## Chlamydomonas reinhardtii RPS16, Ribosomal protein S16 [A8HSU7]

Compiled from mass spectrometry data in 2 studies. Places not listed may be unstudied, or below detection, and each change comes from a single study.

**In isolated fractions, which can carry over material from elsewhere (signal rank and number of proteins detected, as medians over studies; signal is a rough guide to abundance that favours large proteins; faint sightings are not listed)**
chloroplasts, low-density membrane	no. 50 of 210 (1 study)
cultured cells, extracellular vesicles	no. 200 of 1400 (1 study)

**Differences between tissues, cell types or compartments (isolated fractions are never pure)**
chloroplast membrane fractions from Chlamydomonas reinhardtii cells; low-density membrane vs thylakoid membrane: 3.6x higher (n=2)